A0A131XY76 – putative g-protein beta subunit in Ixodes ricinus

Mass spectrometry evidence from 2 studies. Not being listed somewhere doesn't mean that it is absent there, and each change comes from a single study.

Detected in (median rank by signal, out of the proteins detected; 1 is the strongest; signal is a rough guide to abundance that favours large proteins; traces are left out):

midgut	rank 260 of 930 (2 studies, 220 to 320)

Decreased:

3 days of feeding vs unfed — midgut of adult female Ixodes ricinus ticks — 1.8x (n=3)
5 days of feeding vs unfed — midgut of adult female Ixodes ricinus ticks — 2.2x (n=3)
6 days after detachment vs unfed — midgut of adult female Ixodes ricinus ticks — 2x (n=3)